Title: Acylcarnitines in plasma of LDLR-deficient mice fed a high-fat, high-sucrose diet

Blood plasma was collected from LDL receptor knockout mice, a strain prone to high cholesterol and atherosclerosis, after feeding on a high-fat, high-sucrose diet with no supplement. Acylcarnitines are fatty acids linked to carnitine so they can enter mitochondria for beta-oxidation. Their plasma levels are a common readout of fatty acid oxidation.

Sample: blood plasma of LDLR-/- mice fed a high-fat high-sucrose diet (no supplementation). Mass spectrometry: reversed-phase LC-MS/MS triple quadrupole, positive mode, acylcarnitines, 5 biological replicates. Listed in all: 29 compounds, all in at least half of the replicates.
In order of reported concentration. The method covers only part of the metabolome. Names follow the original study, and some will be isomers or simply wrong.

• Carnitine
• CAR 2:0
• CAR 18:1
• CAR 16:0
• CAR 18:0
• CAR 3:0
• CAR 16:1
• CAR 5:0;DC
• CAR 18:2
• CAR 14:0
• CAR 5:0
• CAR 6:0
• CAR 20:1
• CAR 14:1
• CAR 16:0;OH
• CAR 18:2;OH
• CAR 20:2
• CAR 20:4
• CAR 12:0
• CAR 8:0
• CAR 14:0;OH
• CAR 14:2
• CAR 20:3
• CAR 8:1
• CAR 4:0
• CAR 12:1
• CAR 10:0
• CAR 10:1
• CAR 12:0;OH

Free carnitine and acetylcarnitine (CAR 2:0) together make up most of the measured pool, as is typical for plasma. Among the long-chain species, oleoyl-, palmitoyl- and stearoylcarnitine (CAR 18:1, 16:0, 18:0) are the most abundant.